## Arabidopsis thaliana FAB1C Putative 1-phosphatidylinositol-3-phosphate 5-kinase FAB1C

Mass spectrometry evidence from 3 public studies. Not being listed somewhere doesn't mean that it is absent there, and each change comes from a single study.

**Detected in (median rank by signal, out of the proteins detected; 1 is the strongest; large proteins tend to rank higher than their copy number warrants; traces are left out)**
• seedling	#3400 of 5800 (1 study)

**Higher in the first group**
• imbibed (48 h) vs after-ripened seeds, monosomal fraction, in seeds of Arabidopsis thaliana accession Col-0: 5× (n=3)

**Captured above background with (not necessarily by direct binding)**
• AHA-labelled click enrichment vs no-AHA control, in click-enriched newly synthesized proteins from Arabidopsis thaliana seedlings: quantified only in AHA unstressed (n=4)